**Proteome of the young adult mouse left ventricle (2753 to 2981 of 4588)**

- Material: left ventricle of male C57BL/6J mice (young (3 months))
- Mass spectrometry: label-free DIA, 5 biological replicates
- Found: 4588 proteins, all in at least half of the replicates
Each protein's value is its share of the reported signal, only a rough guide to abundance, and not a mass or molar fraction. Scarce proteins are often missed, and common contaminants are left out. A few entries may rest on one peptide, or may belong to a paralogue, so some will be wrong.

Dpm1 (Dolichol-phosphate mannosyltransferase subunit 1): 8.5 ppm; Mcrip2 (MAPK regulated corepressor interacting protein 2): 8.4 ppm; Lrrc8c (Volume-regulated anion channel subunit LRRC8C): 8.4 ppm; Myg1 (MYG1 exonuclease): 8.4 ppm; Nudcd3 (NudC domain-containing protein 3): 8.4 ppm; Minpp1 (Multiple inositol polyphosphate phosphatase 1): 8.4 ppm; P18528 (Ig heavy chain V region 6.96): 8.4 ppm; Rock1 (Rho-associated protein kinase 1): 8.4 ppm; Ttc39b (Tetratricopeptide repeat protein 39B): 8.4 ppm; Ppfibp1 (Liprin-beta-1): 8.4 ppm; Pigk (GPI-anchor transamidase): 8.3 ppm; Galk2 (N-acetylgalactosamine kinase): 8.3 ppm; Eln (Elastin): 8.3 ppm; Gaa (Lysosomal alpha-glucosidase): 8.3 ppm.
Commd9 (COMM domain-containing protein 9): 8.3 ppm; Armt1 (Damage-control phosphatase ARMT1): 8.3 ppm; Itsn1 (Intersectin-1): 8.3 ppm; Dohh (Deoxyhypusine hydroxylase): 8.3 ppm; Fntb (Protein farnesyltransferase subunit beta): 8.3 ppm; Prkce (Protein kinase C epsilon type): 8.3 ppm; Akr1b8 (Aldose reductase-related protein 2): 8.3 ppm; Vps35l (VPS35 endosomal protein-sorting factor-like): 8.3 ppm; Gpld1 (Phosphatidylinositol-glycan-specific phospholipase D): 8.3 ppm; Nup85 (Nuclear pore complex protein Nup85): 8.3 ppm; Use1 (Vesicle transport protein USE1): 8.2 ppm; Tbc1d5 (TBC1 domain family member 5): 8.2 ppm; Cog5 (Conserved oligomeric Golgi complex subunit 5): 8.2 ppm; Sart3 (Spliceosome associated factor 3, U4/U6 recycling protein): 8.2 ppm.
Rwdd4 (RWD domain-containing protein 4): 8.2 ppm; Tab1 (TGF-beta-activated kinase 1 and MAP3K7-binding protein 1): 8.2 ppm; Sun1 (SUN domain-containing protein 1): 8.2 ppm; Snx17 (Sorting nexin-17): 8.2 ppm; Ddx46 (Probable ATP-dependent RNA helicase DDX46): 8.2 ppm; Erbin (Erbin): 8.2 ppm; Gpc4 (Glypican-4): 8.2 ppm; Pus1 (Pseudouridylate synthase 1 homolog): 8.2 ppm; Bclaf1 (Bcl-2-associated transcription factor 1): 8.1 ppm; Ndufb1 (NADH dehydrogenase [ubiquinone] 1 beta subcomplex subunit 1): 8.1 ppm; Arfgef1 (Brefeldin A-inhibited guanine nucleotide-exchange protein 1): 8.1 ppm; Tbc1d24 (TBC1 domain family member 24): 8.1 ppm; Cdk5rap3 (CDK5 regulatory subunit-associated protein 3): 8.1 ppm; Eif4e3 (Eukaryotic translation initiation factor 4E type 3): 8.1 ppm.
Mief2 (Mitochondrial dynamics protein MID49): 8.1 ppm; Magoh (Protein mago nashi homolog): 8.1 ppm; Qsox1 (Sulfhydryl oxidase 1): 8.1 ppm; Serinc3 (Serine incorporator 3): 8.1 ppm; Wls (Protein wntless homolog): 8.1 ppm; Irgq (Immunity-related GTPase family Q protein): 8.1 ppm; Abcc4 (ATP-binding cassette sub-family C member 4): 8.1 ppm; Map1s (Microtubule-associated protein 1S): 8.1 ppm; Nap1l1 (Nucleosome assembly protein 1-like 1): 8.1 ppm; Tppp3 (Tubulin polymerization-promoting protein family member 3): 8.1 ppm; Arglu1 (Arginine and glutamate-rich protein 1): 8 ppm; Syk (Tyrosine-protein kinase SYK): 8 ppm; Csad (Cysteine sulfinic acid decarboxylase): 8 ppm; Pycr3 (Pyrroline-5-carboxylate reductase 3): 8 ppm.
Slc25a29 (Mitochondrial basic amino acids transporter): 8 ppm; Itgb5 (Integrin beta-5): 8 ppm; Znf667 (Zinc finger protein 667): 8 ppm; Larp1 (La-related protein 1): 8 ppm; Pter (N-acetyltaurine hydrolase): 8 ppm; Dis3l2 (DIS3-like exonuclease 2): 8 ppm; Yif1b (Protein YIF1B): 8 ppm; Elp3 (Elongator complex protein 3): 8 ppm; Ptprm (Receptor-type tyrosine-protein phosphatase mu): 8 ppm; Rrm2b (Ribonucleoside-diphosphate reductase subunit M2 B): 8 ppm; Stard7 (StAR-related lipid transfer protein 7, mitochondrial): 8 ppm; Arhgef2 (Rho guanine nucleotide exchange factor 2): 8 ppm; Selenoo (Protein adenylyltransferase SelO, mitochondrial): 8 ppm; Ubqln2 (Ubiquilin-2): 8 ppm.
Cox17 (Cytochrome c oxidase copper chaperone): 8 ppm; Ankh (Mineralization regulator ANKH): 8 ppm; Gnaq (Guanine nucleotide-binding protein G(q) subunit alpha): 8 ppm; Chkb (Choline/ethanolamine kinase): 8 ppm; TCAIM (T-cell activation inhibitor, mitochondrial): 8 ppm; Nrp1 (Neuropilin-1): 8 ppm; Fetub (Fetuin-B): 8 ppm; Gadd45gip1 (Large ribosomal subunit protein mL64): 8 ppm; Txnip (Thioredoxin-interacting protein): 8 ppm; Caskin2 (Caskin-2): 8 ppm; Apod (Apolipoprotein D): 7.9 ppm; Coa6 (Cytochrome c oxidase assembly factor 6 homolog): 7.9 ppm; Pik3c3 (Phosphatidylinositol 3-kinase catalytic subunit type 3): 7.9 ppm; Ipo4 (Importin-4): 7.9 ppm.
Igkv5-48 (Immunoglobulin kappa variable 5-48): 7.9 ppm; Parva (Alpha-parvin): 7.9 ppm; Chmp7 (Charged multivesicular body protein 7): 7.9 ppm; Map1b (Microtubule-associated protein 1B): 7.9 ppm; Uap1 (UDP-N-acetylhexosamine pyrophosphorylase): 7.9 ppm; Snap29 (Synaptosomal-associated protein 29): 7.9 ppm; Hdac6 (Protein deacetylase HDAC6): 7.9 ppm; Lrrc1 (Leucine-rich repeat-containing protein 1): 7.8 ppm; Mical1 ([F-actin]-monooxygenase MICAL1): 7.8 ppm; Sod3 (Extracellular superoxide dismutase [Cu-Zn]): 7.8 ppm; Ppcdc (Phosphopantothenoylcysteine decarboxylase): 7.8 ppm; Srm (Spermidine synthase): 7.8 ppm; Q99KU6 (Bombesin receptor-activated protein C6orf89 homolog): 7.8 ppm; Ddx21 (Nucleolar RNA helicase 2): 7.8 ppm.
Mycbp (c-Myc-binding protein): 7.8 ppm; Prune2 (Protein prune homolog 2): 7.8 ppm; Prpf31 (U4/U6 small nuclear ribonucleoprotein Prp31): 7.8 ppm; Tmed2 (Transmembrane emp24 domain-containing protein 2): 7.8 ppm; Bpnt2 (Golgi-resident adenosine 3',5'-bisphosphate 3'-phosphatase): 7.8 ppm; Smad4 (Mothers against decapentaplegic homolog 4): 7.8 ppm; Nup62 (Nuclear pore glycoprotein p62): 7.8 ppm; Ccdc124 (Coiled-coil domain-containing protein 124): 7.7 ppm; Spryd7 (SPRY domain-containing protein 7): 7.7 ppm; Gpaa1 (GPI-anchor transamidase component GPAA1): 7.7 ppm; Itm2b (Integral membrane protein 2B): 7.7 ppm; Exog (Nuclease EXOG, mitochondrial): 7.7 ppm; Tbce (Tubulin-specific chaperone E): 7.7 ppm; Fto (Alpha-ketoglutarate-dependent dioxygenase FTO): 7.7 ppm.
Luc7l3 (Luc7-like protein 3): 7.7 ppm; Praf2 (PRA1 family protein 2): 7.7 ppm; Acly (ATP-citrate synthase): 7.7 ppm; P01786 (Ig heavy chain V region MOPC 47A): 7.7 ppm; Copz2 (Coatomer subunit zeta-2): 7.7 ppm; Eif2b1 (Translation initiation factor eIF2B subunit alpha): 7.7 ppm; Mto1 (5-taurinomethyluridine-[tRNA] synthase subunit MTO1, mitochondrial): 7.7 ppm; Ddc (Aromatic-L-amino-acid decarboxylase): 7.7 ppm; Epb42 (Protein 4.2): 7.7 ppm; Sec31b (Protein transport protein Sec31B): 7.6 ppm; Wdr26 (WD repeat-containing protein 26): 7.6 ppm; Prune1 (Exopolyphosphatase PRUNE1): 7.6 ppm; Epn2 (Epsin-2): 7.6 ppm; Ppm1f (Protein phosphatase 1F): 7.6 ppm.
Exoc8 (Exocyst complex component 8): 7.6 ppm; Fem1aa (Protein fem-1 homolog A-A): 7.6 ppm; Arih2 (E3 ubiquitin-protein ligase ARIH2): 7.6 ppm; P01804 (Ig heavy chain V-III region HPC76): 7.6 ppm; Sntb1 (Beta-1-syntrophin): 7.5 ppm; Nub1 (NEDD8 ultimate buster 1): 7.5 ppm; Rcc2 (Protein RCC2): 7.5 ppm; Lonp2 (Lon protease homolog 2, peroxisomal): 7.5 ppm; Meak7 (MTOR-associated protein MEAK7): 7.5 ppm; Slc28a2 (Sodium/nucleoside cotransporter 2): 7.5 ppm; Ppat (Amidophosphoribosyltransferase): 7.5 ppm; Pnkp (Bifunctional polynucleotide phosphatase/kinase): 7.5 ppm; Strn4 (Striatin-4): 7.5 ppm; Hmgb3 (High mobility group protein B3): 7.5 ppm.
Hax1 (HCLS1-associated protein X-1): 7.5 ppm; Ppp6r2 (Serine/threonine-protein phosphatase 6 regulatory subunit 2): 7.5 ppm; Ate1 (Arginyl-tRNA--protein transferase 1): 7.5 ppm; Gba1 (Lysosomal acid glucosylceramidase): 7.5 ppm; Pdpk1 (3-phosphoinositide-dependent protein kinase 1): 7.5 ppm; Rufy3 (Protein RUFY3): 7.5 ppm; Dpp4 (Dipeptidyl peptidase 4): 7.5 ppm; Fv1 (Friend virus susceptibility protein 1): 7.5 ppm; Xrn1 (5'-3' exoribonuclease 1): 7.4 ppm; Psph (Phosphoserine phosphatase): 7.4 ppm; Ubxn4 (UBX domain-containing protein 4): 7.4 ppm; Timm17a (Mitochondrial import inner membrane translocase subunit Tim17-A): 7.4 ppm; Rcn3 (Reticulocalbin-3): 7.4 ppm; Plrg1 (Pleiotropic regulator 1): 7.4 ppm.
Micall1 (MICAL-like protein 1): 7.4 ppm; Mrps18c (Small ribosomal subunit protein bS18m): 7.4 ppm; Esyt2 (Extended synaptotagmin-2): 7.4 ppm; Pacs1 (Phosphofurin acidic cluster sorting protein 1): 7.4 ppm; Tmem167a (Protein kish-A): 7.4 ppm; Dcun1d1 (DCN1-like protein 1): 7.4 ppm; Rprd1b (Regulation of nuclear pre-mRNA domain-containing protein 1B): 7.4 ppm; Mtus1 (Microtubule-associated tumor suppressor 1 homolog): 7.4 ppm; Itgav (Integrin alpha-V): 7.4 ppm; Tbcc (Tubulin-specific chaperone C): 7.3 ppm; Appl2 (DCC-interacting protein 13-beta): 7.3 ppm; Gfpt1 (Glutamine--fructose-6-phosphate aminotransferase [isomerizing] 1): 7.3 ppm; Rsl1d1 (Ribosomal L1 domain-containing protein 1): 7.3 ppm; Tsnax (Translin-associated protein X): 7.3 ppm.
Anp32e (Acidic leucine-rich nuclear phosphoprotein 32 family member E): 7.3 ppm; Tafazzin (Tafazzin): 7.3 ppm; Ccdc22 (Coiled-coil domain-containing protein 22): 7.3 ppm; Ergic3 (Endoplasmic reticulum-Golgi intermediate compartment protein 3): 7.3 ppm; Plekhf1 (Pleckstrin homology domain-containing family F member 1): 7.3 ppm; Mms19 (MMS19 nucleotide excision repair protein homolog): 7.3 ppm; Dab2 (Disabled homolog 2): 7.3 ppm; Gvin1 (Interferon-induced very large GTPase 1): 7.3 ppm; Ngly1 (Peptide-N(4)-(N-acetyl-beta-glucosaminyl)asparagine amidase): 7.3 ppm; Mbl1 (Mannose-binding protein A): 7.3 ppm; Sft2d2 (Vesicle transport protein SFT2B): 7.3 ppm; Srsf6 (Serine/arginine-rich splicing factor 6): 7.3 ppm; Stbd1 (Starch-binding domain-containing protein 1): 7.2 ppm; Ago1 (Protein argonaute-1): 7.2 ppm.
Dnajc15 (DnaJ homolog subfamily C member 15): 7.2 ppm; Adrm1 (Proteasomal ubiquitin receptor ADRM1): 7.2 ppm; Gpat3 (Glycerol-3-phosphate acyltransferase 3): 7.2 ppm; Tprg1l (Tumor protein p63-regulated gene 1-like protein): 7.2 ppm; Ube3c (Ubiquitin-protein ligase E3C): 7.2 ppm; Nfkb2 (Nuclear factor NF-kappa-B p100 subunit): 7.2 ppm; Lima1 (LIM domain and actin-binding protein 1): 7.2 ppm; Nptn (Neuroplastin): 7.2 ppm; Dnajc8 (DnaJ homolog subfamily C member 8): 7.2 ppm; Trim32 (E3 ubiquitin-protein ligase TRIM32): 7.2 ppm; Thrap3 (Thyroid hormone receptor-associated protein 3): 7.2 ppm; Cdc16 (Cell division cycle protein 16 homolog): 7.2 ppm; Map3k5 (Mitogen-activated protein kinase kinase kinase 5): 7.2 ppm; Hnrnpll (Heterogeneous nuclear ribonucleoprotein L-like): 7.2 ppm.
Txnrd3 (Thioredoxin reductase 3): 7.2 ppm; Trp53i11 (Tumor protein p53-inducible protein 11): 7.2 ppm; Gga1 (ADP-ribosylation factor-binding protein GGA1): 7.2 ppm; Tk2 (Thymidine kinase 2, mitochondrial): 7.2 ppm; Fry (Protein furry homolog): 7.2 ppm; Rftn1 (Raftlin): 7.2 ppm; Gna12 (Guanine nucleotide-binding protein subunit alpha-12): 7.2 ppm; Dera (Deoxyribose-phosphate aldolase): 7.2 ppm; Ermp1 (Endoplasmic reticulum metallopeptidase 1): 7.2 ppm; Abhd12 (Lysophosphatidylserine lipase ABHD12): 7.2 ppm; Pigt (GPI-anchor transamidase component PIGT): 7.1 ppm; Sema4b (Semaphorin-4B): 7.1 ppm; Alox5ap (Arachidonate 5-lipoxygenase-activating protein): 7.1 ppm; Clpp (ATP-dependent Clp protease proteolytic subunit, mitochondrial): 7.1 ppm.
Prrc1 (Protein PRRC1): 7.1 ppm; Fam177a1 (Protein FAM177A1): 7.1 ppm; Clcc1 (Chloride channel CLIC-like protein 1): 7.1 ppm; Ehbp1 (EH domain-binding protein 1): 7.1 ppm; Snap47 (Synaptosomal-associated protein 47): 7.1 ppm; Pcm1 (Pericentriolar material 1 protein): 7.1 ppm; Slc9a6 (Sodium/hydrogen exchanger 6): 7.1 ppm; Ddrgk1 (DDRGK domain-containing protein 1): 7.1 ppm; Birc6 (Dual E2 ubiquitin-conjugating enzyme/E3 ubiquitin-protein ligase BIRC6): 7 ppm; Prpf6 (Pre-mRNA-processing factor 6): 7 ppm; Cars1 (Cysteine--tRNA ligase, cytoplasmic): 7 ppm; Slc2a4 (Solute carrier family 2, facilitated glucose transporter member 4): 7 ppm; Rab35 (Ras-related protein Rab-35): 7 ppm; Serpina6 (Corticosteroid-binding globulin): 7 ppm.
H2-Q10 (H-2 class I histocompatibility antigen, Q10 alpha chain): 7 ppm; Atg16l1 (Autophagy-related protein 16-1): 7 ppm; Pitpnc1 (Cytoplasmic phosphatidylinositol transfer protein 1): 7 ppm; Tcerg1 (Transcription elongation regulator 1): 7 ppm; Cog7 (Conserved oligomeric Golgi complex subunit 7): 7 ppm.